**Leu-Arg**

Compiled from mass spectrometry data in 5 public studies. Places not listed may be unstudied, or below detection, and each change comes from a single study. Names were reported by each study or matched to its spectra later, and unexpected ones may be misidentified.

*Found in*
- jejunum lumen (Homo sapiens): 1 study
- A549 cells (Homo sapiens): 1 study
- A549 cells (Homo sapiens with Rickettsia parkeri): 1 study
- blood plasma (Mus musculus): 1 study
- cecal contents (Mus musculus): 1 study
- cecal contents (Mus musculus with Eggerthella lenta): 1 study
- large intestine contents (Mus musculus): 1 study
- large intestine contents (Mus musculus with Eggerthella lenta): 1 study
- small intestine contents (Mus musculus): 1 study
- small intestine contents (Mus musculus with Eggerthella lenta): 1 study
- feces (Mus musculus): 1 study

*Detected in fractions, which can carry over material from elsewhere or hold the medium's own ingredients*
- cultured cells, culture medium (Eggerthella lenta): 1 study